## Pseudomonas aeruginosa PA1551 – Probable ferredoxin

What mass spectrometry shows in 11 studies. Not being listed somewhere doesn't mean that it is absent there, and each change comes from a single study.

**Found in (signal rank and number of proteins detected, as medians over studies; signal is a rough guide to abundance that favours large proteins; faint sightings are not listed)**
cultured cells (Pseudomonas aeruginosa with Pseudomonas phage WCHPA-P1) — no. 350 of 3400 (1 study)
cultured cells — no. 830 of 3100 (8 studies, middle half 570 to 1300)
cultured cells (Pseudomonas aeruginosa with Pseudomonas phage phiKZ) — no. 1100 of 3000 (2 studies, 800 to 1500)
intracellular in epithelial cells (Pseudomonas aeruginosa with Homo sapiens) — no. 1800 of 4200 (1 study)

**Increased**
carbenicillin (4 h) vs untreated 4 h control — Pseudomonas aeruginosa clinical isolate LESB58 grown in cation-adjusted Mueller-Hinton broth — 2.4× (n=4)

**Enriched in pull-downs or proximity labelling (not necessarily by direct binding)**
heme probe IW28 vs DMSO — probe-labelled, biotin-enriched proteins from Pseudomonas aeruginosa PAO1 cells — 2× (n=4)